**Cog7 (Conserved oligomeric Golgi complex subunit 7), Drosophila melanogaster**

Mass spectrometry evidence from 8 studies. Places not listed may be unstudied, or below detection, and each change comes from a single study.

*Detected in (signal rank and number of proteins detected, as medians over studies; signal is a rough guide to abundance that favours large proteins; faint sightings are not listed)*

midgut; #1500 of 2400 (1 study)
S2R+ cells; #2500 of 4200 (1 study)
testis; #3200 of 5700 (1 study)
head; #3800 of 6200 (2 studies, 3400 to 4300)

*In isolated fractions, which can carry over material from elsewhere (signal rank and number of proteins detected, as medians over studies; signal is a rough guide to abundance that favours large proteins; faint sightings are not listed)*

S2 cells, lipid droplets; #760 of 4100 (1 study)

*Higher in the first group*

dissected guts of adult male Drosophila melanogaster; P. entomophila infection (6 h) vs uninfected: 2.2x (n=5)
dissected guts of adult male Drosophila melanogaster; P. entomophila infection (16 h) vs uninfected: 2.3x (n=5)

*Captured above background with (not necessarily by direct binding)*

anti-GFP pull-downs from salivary glands of third instar Drosophila melanogaster larvae; MIM-Emerald pull-down vs yw control pull-down: 5.6x (n=4)